BP1729 (Pyridine nucleotide-disulfide oxidoreductase), Bordetella pertussis

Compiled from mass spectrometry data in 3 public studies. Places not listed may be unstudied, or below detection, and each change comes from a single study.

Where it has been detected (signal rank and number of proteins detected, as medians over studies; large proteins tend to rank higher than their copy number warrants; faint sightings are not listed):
• cultured cells	#1100 of 1900 (2 studies, 830 to 1400)

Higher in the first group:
• hfq deletion vs wild type, both in iron-depleted medium — Bordetella pertussis Tohama I cultured in Steiner-Scholte medium — quantified only in hfq mutant iron-depleted (n=4)

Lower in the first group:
• hfq deletion vs wild type, both in iron-replete medium — Bordetella pertussis Tohama I cultured in Steiner-Scholte medium — quantified only in WT iron-replete (n=4)
• iron-depleted vs iron-replete medium, wild type — Bordetella pertussis Tohama I cultured in Steiner-Scholte medium — quantified only in WT iron-replete (n=4)